TRMT6 – tRNA (adenine(58)-N(1))-methyltransferase non-catalytic subunit TRM6 in Homo sapiens (entries 1 to 216 of 650)

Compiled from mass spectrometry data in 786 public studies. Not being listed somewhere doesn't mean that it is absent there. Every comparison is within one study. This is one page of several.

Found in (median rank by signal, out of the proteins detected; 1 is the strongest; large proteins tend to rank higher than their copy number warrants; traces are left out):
- CHME3 cells	rank 400 of 3800 (1 study)
- HMy2.C1R cells	rank 940 of 7700 (1 study)
- PSN1 cells	rank 1000 of 8900 (1 study)
- urothelial tumor cells	rank 680 of 3700 (1 study)
- urothelial tumoroids	rank 720 of 3800 (1 study)
- HaCaT cells (Homo sapiens with Human alphaherpesvirus 1)	rank 900 of 5800 (1 study)
- NCI-H1568 cells	rank 1000 of 7200 (1 study)
- 143B cells	rank 860 of 4500 (1 study)
- U1 cells (Homo sapiens with Human immunodeficiency virus 1)	rank 1000 of 6400 (1 study)
- A549 cells (Homo sapiens with Human adenovirus C serotype 5)	rank 960 of 5600 (1 study)
- SNU-C5 cells (Homo sapiens with Escherichia coli)	rank 1200 of 9100 (1 study)
- MUTZ-3 cells	rank 860 of 4200 (1 study)
- SW480 and SW620 cells	rank 830 of 3700 (1 study)
- Flp-In 293 cells	rank 1200 of 7700 (1 study)
- A549 cells (Homo sapiens with Simian adenovirus Y25 with Severe acute respiratory syndrome coronavirus 2)	rank 1100 of 6400 (1 study)
- cultured breast cell line	rank 1200 of 6900 (1 study)
- GSC456 glioblastoma stem cells	rank 1200 of 7000 (1 study)
- SiHa cells (Homo sapiens with Human papillomavirus type 16)	rank 880 of 3900 (1 study)
- SNU-C5 cells	rank 1300 of 8000 (1 study)
- HCC827 cells	rank 950 of 4500 (2 studies, 610 to 1300)
- OCI-Ly1 cells	rank 1300 of 7900 (1 study)
- SW1463 cells	rank 1300 of 8600 (1 study)
- T2 cells	rank 1000 of 4700 (1 study)
- TIG-3 cells	rank 1200 of 6700 (1 study)
- monocyte-derived mature dendritic cells	rank 930 of 3900 (1 study)
- mammary epithelial and breast cancer cell lines	rank 980 of 4300 (1 study)
- WaGa cells (Homo sapiens with Merkel cell polyomavirus)	rank 980 of 4200 (1 study)
- HCT-15 cells	rank 1100 of 5400 (1 study)
- SW620 cells	rank 1300 of 6700 (4 studies, 680 to 3200)
- mature monocyte-derived dendritic cells	rank 960 of 3800 (1 study)
- JHOC-5 cells	rank 1300 of 6900 (2 studies, 490 to 2100)
- monocyte-derived mature dendritic cells (Homo sapiens with Human alphaherpesvirus 1)	rank 990 of 3900 (1 study)
- pancreatic cancer cells	rank 1300 of 7000 (2 studies, 820 to 1900)
- saliva	rank 530 of 1000 (1 study)
- Merkel cell carcinoma xenograft tumor (Homo sapiens with Mus musculus)	rank 1800 of 11000 (1 study)
- mature monocyte-derived dendritic cells (Homo sapiens with human herpesvirus 1)	rank 1000 of 3800 (1 study)
- lymphoma cell lines	rank 1600 of 9100 (1 study)
- fibroblasts (Homo sapiens with Human betaherpesvirus 5)	rank 1400 of 6900 (1 study)
- RC-K8 cells	rank 1500 of 7800 (1 study)
- PeTa cells	rank 1100 of 3700 (1 study)
- fibroblasts (Homo sapiens with human cytomegalovirus)	rank 1400 of 6600 (1 study)
- MDA-MB-435 cells	rank 790 of 2000 (1 study)
- LS1034 cells	rank 1600 of 7900 (1 study)
- monocyte-derived mature dendritic cells (Homo sapiens with Human alphaherpesvirus 2)	rank 1100 of 3900 (1 study)
- glioma stem cells	rank 1500 of 7000 (3 studies, 1400 to 2700)
- LNCaP AI cells	rank 1500 of 6700 (1 study)
- 1321N1 cells	rank 1900 of 11000 (1 study)
- RD cells (Homo sapiens with Enterovirus A71)	rank 920 of 2600 (1 study)
- VCaP cells	rank 1500 of 7100 (1 study)
- U937 cells	rank 1400 of 5400 (6 studies, 1100 to 1600)
- OE33 cells	rank 1300 of 4600 (2 studies, 990 to 1500)
- cervical squamous cell carcinoma cells	rank 1500 of 6300 (1 study)
- mature monocyte-derived dendritic cells (Homo sapiens with human herpesvirus 2)	rank 1200 of 3800 (1 study)
- SK-MEL-239 cells	rank 1300 of 4700 (1 study)
- SK-MEL-28 cells	rank 1600 of 7000 (2 studies, 680 to 2500)
- OVCAR-8 cells	rank 1500 of 6000 (3 studies, 1300 to 2400)
- SK-MEL-147 cells	rank 1700 of 8000 (1 study)
- UT-7 cells	rank 1500 of 5900 (1 study)
- MOLT-4 cells	rank 1500 of 5600 (2 studies, 1300 to 1600)
- MO3.13 cells	rank 1100 of 3200 (1 study)
- UM-UC-3 cells	rank 1300 of 4100 (2 studies, 1100 to 1400)
- LP-1 cells	rank 1800 of 8100 (1 study)
- LS180 cells	rank 2000 of 11000 (1 study)
- DAOY cells	rank 1500 of 5900 (2 studies, 1200 to 1900)
- stratum corneum	rank 1200 of 3500 (1 study)
- KM12L4a cells	rank 1500 of 5600 (1 study)
- HFFF-TERT fibroblasts (Homo sapiens with Human betaherpesvirus 5)	rank 1700 of 7000 (2 studies, 990 to 2400)
- 293T cells (Homo sapiens with Severe acute respiratory syndrome coronavirus 2)	rank 1800 of 7600 (1 study)
- MEL202 R625G-DEG cells	rank 1800 of 7900 (1 study)
- PL-21 cells	rank 1500 of 5700 (1 study)
- A549 cells (Homo sapiens with Influenza A virus)	rank 1700 of 7100 (4 studies, 1300 to 3400)
- SCC13 cells	rank 1300 of 4400 (1 study)
- WPMY-1 cells	rank 1100 of 3100 (1 study)
- HEK293 Flp-In cells	rank 1900 of 8400 (1 study)
- Patu-T cells	rank 1100 of 2800 (1 study)
- MDA-MB-231-LM2 cells	rank 1500 of 5600 (1 study)
- HAP1 cells	rank 1800 of 7000 (12 studies, middle half 1700 to 2400)
- OECM-1 cells	rank 1700 of 6700 (1 study)
- Huh7 cells (Homo sapiens with MERS coronavirus)	rank 1700 of 6900 (1 study)
- RKO cells	rank 1500 of 5200 (9 studies, middle half 1300 to 1800)
- tumor pericytes	rank 1600 of 5600 (1 study)
- NALM-6 cells	rank 1900 of 8100 (1 study)
- JeKo-1 cells	rank 1600 of 5500 (1 study)
- cultured cancer cells	rank 2000 of 8300 (1 study)
- K029A cells	rank 1800 of 6600 (1 study)
- JJN-3 cells	rank 2000 of 8400 (1 study)
- Ewing sarcoma cells	rank 1900 of 7300 (1 study)
- pancreatic neuroendocrine neoplasm	rank 1900 of 7000 (1 study)
- EGI-1 cells	rank 1700 of 5800 (1 study)
- HMC3 cells	rank 2000 of 8100 (2 studies, 1300 to 2700)
- OCI cells	rank 1200 of 2900 (1 study)
- imBMEP-A cells	rank 1300 of 3500 (1 study)
- HaCaT cells	rank 1600 of 4900 (6 studies, 940 to 3000)
- PNT1A cells	rank 1700 of 5300 (1 study)
- EBC-1 cells	rank 1900 of 7100 (1 study)
- triple-negative breast cancer cells	rank 1100 of 2300 (1 study)
- OPM-2 cells	rank 2100 of 8100 (1 study)
- MKL-1 cells (Homo sapiens with Merkel cell polyomavirus)	rank 1500 of 3900 (1 study)
- Jurkat cells	rank 1800 of 5900 (18 studies, middle half 1500 to 2400)
- VL-17A cells	rank 1800 of 6100 (1 study)
- SK-BR-3 cells	rank 1800 of 5600 (3 studies, 1800 to 3100)
- mesenchymal stem cells	rank 2000 of 6900 (2 studies, 1300 to 2700)
- A549 cells	rank 1900 of 6300 (27 studies, middle half 1500 to 2400)
- hESC-derived organoids	rank 2000 of 7200 (1 study)
- MDA-MB-468 cells	rank 1900 of 6200 (4 studies, 1500 to 2400)
- SIG-M5 cells	rank 1800 of 5800 (1 study)
- giant cell tumor of bone cells	rank 2000 of 7000 (1 study)
- HUVEC-CS cells	rank 1800 of 5900 (1 study)
- ERα-CALUX cells	rank 1700 of 4700 (1 study)
- BT-549 cells	rank 1800 of 5900 (4 studies, 1600 to 2200)
- osteosarcoma cells	rank 2000 of 7100 (1 study)
- Huh7 cells	rank 2100 of 7500 (8 studies, middle half 1900 to 2900)
- CHP-212 cells	rank 1100 of 1900 (1 study)
- embryoid bodies	rank 2100 of 7200 (1 study)
- medulloblastoma tumor	rank 2200 of 8300 (1 study)
- BE(2)-C cells	rank 1800 of 5400 (2 studies, 1400 to 2200)
- low-grade serous ovarian cancer cells	rank 1400 of 3400 (1 study)
- HCCLM3 cells	rank 1900 of 5800 (1 study)
- AMO-1 cells	rank 1600 of 3900 (2 studies, 1200 to 1900)
- luminal progenitor cells	rank 1900 of 5800 (1 study)
- NB1 cells	rank 2300 of 8300 (2 studies, 1700 to 2800)
- A375R cells	rank 1900 of 5600 (1 study)
- GP2d cells	rank 2000 of 6200 (1 study)
- ovarian clear cell carcinoma cells	rank 2000 of 6100 (1 study)
- NB4 cells	rank 1800 of 4900 (2 studies, 1600 to 1900)
- H1299 cells	rank 2100 of 7300 (3 studies, 1700 to 2400)
- ME-1 cells	rank 1900 of 5800 (1 study)
- NBL-S cells	rank 1600 of 3900 (1 study)
- HPAF-II cells	rank 1600 of 3800 (2 studies, 1300 to 1800)
- NCI-H660 cells	rank 2500 of 9500 (1 study)
- Caco-2 cells (Homo sapiens with Severe acute respiratory syndrome coronavirus 2)	rank 1800 of 4900 (3 studies, 1600 to 1800)
- COR-L24 cells	rank 2300 of 8500 (1 study)
- HT-29 cells	rank 2100 of 7100 (6 studies, 960 to 3400)
- CD34+ hematopoietic stem/progenitor cells	rank 2100 of 7000 (1 study)
- 92-1 cells	rank 1400 of 2900 (1 study)
- SQ20B cells	rank 1400 of 3200 (1 study)
- CCRF-CEM cells	rank 1500 of 3600 (1 study)
- trophectoderm-like cells	rank 2400 of 8600 (1 study)
- NCI-H23 cells	rank 2000 of 6100 (2 studies, 1400 to 2600)
- cancer cell lines	rank 2100 of 6900 (2 studies, 1800 to 2500)
- A549 cells (Homo sapiens with Influenza B virus)	rank 1900 of 5300 (1 study)
- A375 cells	rank 2000 of 6000 (13 studies, middle half 1700 to 2700)
- SK-N-BE(2) cells (Homo sapiens with Human alphaherpesvirus 3)	rank 1900 of 5600 (1 study)
- SH-SY5Y cells	rank 2200 of 7500 (13 studies, middle half 1600 to 2600)
- glioblastoma stem cells	rank 1500 of 3400 (1 study)
- MDA-MB-231 cells	rank 1800 of 4900 (29 studies, middle half 1500 to 2300)
- naive pluripotent stem cells	rank 1700 of 4300 (1 study)
- HFFF2 cells (Homo sapiens with Human betaherpesvirus 5)	rank 2100 of 6800 (1 study)
- gastric cancer cell lines	rank 2200 of 7500 (1 study)
- A431 cells	rank 2300 of 7900 (3 studies, 1700 to 2600)
- SCC61 cells	rank 1500 of 3300 (1 study)
- KG-1 cells	rank 2000 of 6000 (1 study)
- SK-N-BE(2)-C cells	rank 1800 of 4700 (1 study)
- WM239A cells	rank 2200 of 7200 (1 study)
- urinary bladder	rank 1000 of 1600 (1 study)
- KM12 cells	rank 2000 of 5500 (2 studies)
- C-28/I2 cells	rank 1600 of 3800 (1 study)
- SK-N-BE(2) cells	rank 2100 of 6600 (2 studies, 2100 to 2200)
- A549-ACE2 cells	rank 2000 of 5700 (3 studies, 610 to 2200)
- A549 cells (Homo sapiens with Severe acute respiratory syndrome coronavirus 2)	rank 1700 of 4100 (4 studies, 1100 to 1900)
- bladder cancer cell lines	rank 1900 of 4900 (1 study)
- OMM2.3 cells	rank 1500 of 3300 (1 study)
- RS4;11 cells	rank 2000 of 5800 (1 study)
- OCI-AML2 cells	rank 1900 of 5200 (2 studies, 1700 to 2200)
- 293T cells	rank 2000 of 5400 (2 studies, 1800 to 2100)
- N/TERT-1 keratinocytes	rank 2200 of 6900 (1 study)
- skin	rank 1900 of 5000 (2 studies, 840 to 3000)
- Ramos cells	rank 1800 of 4500 (5 studies, 1400 to 2100)
- A673 cells	rank 2100 of 5900 (2 studies, 1800 to 2400)
- T-REx-293 cells	rank 2300 of 7100 (2 studies, 1700 to 2800)
- DLD-1 cells	rank 1700 of 3800 (9 studies, middle half 1500 to 2100)
- A549-ACE2 cells (Homo sapiens with Severe acute respiratory syndrome-related coronavirus)	rank 2100 of 5700 (1 study)
- U2OS cells	rank 2000 of 5400 (17 studies, middle half 1800 to 2600)
- Calu-3 cells (Homo sapiens with Severe acute respiratory syndrome coronavirus 2)	rank 2400 of 7400 (4 studies, 2000 to 2900)
- SW1990 cells	rank 2300 of 7000 (1 study)
- HEL92.1.7 cells	rank 2100 of 5800 (1 study)
- SD-1 cells	rank 2100 of 5700 (1 study)
- peripheral blood leukemia cells	rank 2100 of 5600 (3 studies, 1300 to 2200)
- prostate cancer cells	rank 2500 of 8400 (2 studies, 2300 to 2700)
- BLM cells	rank 2400 of 7700 (1 study)
- MFM223 and MDA-MB-231 cells	rank 2300 of 6900 (1 study)
- MIA PaCa-2 cells	rank 2200 of 6100 (9 studies, middle half 1800 to 2300)
- HPAC cells	rank 2200 of 6100 (1 study)
- HEK293T cells (Homo sapiens with Severe acute respiratory syndrome coronavirus 2)	rank 2000 of 5200 (1 study)
- MCF10A cells	rank 2200 of 6300 (7 studies, 1400 to 3600)
- T-ALL cells	rank 1900 of 4800 (2 studies, 1200 to 2600)
- SCaBER cells	rank 2100 of 5400 (1 study)
- T47D cells	rank 2000 of 5200 (6 studies, 1700 to 2200)
- MRC-5 cells	rank 1700 of 3500 (1 study)
- AsPC-1 cells	rank 2100 of 5300 (2 studies, 1900 to 2200)
- Huh1 cells	rank 2200 of 5900 (2 studies, 2100 to 2200)
- MNT-1 cells	rank 2200 of 5800 (2 studies, 1400 to 2900)
- SUM159PT cells	rank 2100 of 5600 (5 studies, 1300 to 2600)
- Calu-3 cells	rank 2500 of 7400 (2 studies, 2100 to 2800)
- T24 cells	rank 2200 of 5700 (3 studies, 1400 to 2600)
- IMR-90 cells	rank 2500 of 7500 (1 study)
- PLB-985 cells	rank 2200 of 5900 (1 study)
- Caco-2 cells	rank 2100 of 5200 (5 studies, 1600 to 2500)
- NCH82 cells	rank 1500 of 2600 (1 study)
- PC-3 cells	rank 2300 of 6400 (9 studies, middle half 1400 to 2400)
- A549-ACE2 cells (Homo sapiens with Severe acute respiratory syndrome coronavirus 2)	rank 2200 of 5700 (3 studies, 460 to 2200)
- MD55A3 cells	rank 2500 of 7700 (1 study)
- HPDE cells	rank 1400 of 2500 (1 study)
- WM-266-4 cells	rank 1400 of 2500 (1 study)
- Ishikawa cells	rank 2100 of 5400 (2 studies, 1600 to 2600)
- P12-ICHIKAWA cells	rank 1700 of 3300 (1 study)
- SW480 cells	rank 2400 of 6700 (8 studies, middle half 1900 to 2700)
- Panc-1 cells	rank 2300 of 6600 (5 studies, 1600 to 2800)
- stem cell-derived cerebral organoids	rank 2200 of 5600 (1 study)
- AML cells	rank 2200 of 5800 (4 studies, 1900 to 3400)
- MOLM-13 cells	rank 2200 of 5800 (3 studies, 1900 to 3000)
- EOL-1 cells	rank 2200 of 5900 (1 study)
- HepG2 cells	rank 2500 of 7200 (15 studies, middle half 1900 to 3000)
- HT-1080 cells	rank 2100 of 5000 (5 studies, 990 to 2300)
- Huh7 cells (Homo sapiens with Severe acute respiratory syndrome coronavirus 2)	rank 2200 of 5900 (2 studies, 2000 to 2400)
- pericytes	rank 2400 of 6500 (1 study)